Title: Metabolites identified by spectral matching in pooled tissues of moso bamboo (Phyllostachys edulis)

Moso bamboo (Phyllostachys edulis) is a fast-growing giant bamboo grown widely in East Asia for timber and edible shoots. Extracts from several of its tissues were analysed together by liquid chromatography with tandem mass spectrometry. Compounds were named by matching their fragment spectra to reference libraries.

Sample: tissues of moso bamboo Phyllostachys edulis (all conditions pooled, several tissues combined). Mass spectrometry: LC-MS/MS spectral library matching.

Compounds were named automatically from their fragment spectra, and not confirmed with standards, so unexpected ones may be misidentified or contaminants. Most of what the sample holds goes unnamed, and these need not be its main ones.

• 3,4,5-Trimethoxyphenol
• 3,4-Dicaffeoylquinic acid
• 3-O-Feruloylquinic acid
• 4,5-Diferuloylquinic acid
• 4-Feruloylquinic acid
• 4-Oxododecanedioic acid
• 4-p-Coumaroylquinic acid
• 5'-Methylthioadenosine
• Adenine
• Ala-Ala
• Azelaic acid
• Caffeoylquinic acid
• Chlorogenic acid
• Choline
• Citric acid
• Cryptochlorogenic acid
• Cytosine
• Deoxyguanosine
• Feruloylputrescine
• FMN
• Glutamine
• Guanine
• Guanosine
• Isoscoparin
• Loliolide
• Mucic acid
• N-Acetylphenylalanine
• N-Acetyltryptophan
• N-p-Coumaroylserotonin
• Pantothenic acid
• Phenylalanine
• Phosphocholine
• Quinic acid
• Riboflavin
• Sebacic acid
• Sinapic acid
• Syringaldehyde
• Tryptophan
• Vicenin 2

Many of the names are hydroxycinnamic acid esters of quinic acid, such as chlorogenic, feruloylquinic, p-coumaroylquinic and dicaffeoylquinic acids, which are typical phenylpropanoids of grasses. Also present are the flavone C-glycosides isoscoparin and vicenin 2, and the phenolamides feruloylputrescine and N-p-coumaroylserotonin. Because tissues were combined and names come from library matches, positional isomers of the quinic acid esters may not be told apart reliably, and no compound can be assigned to a particular tissue.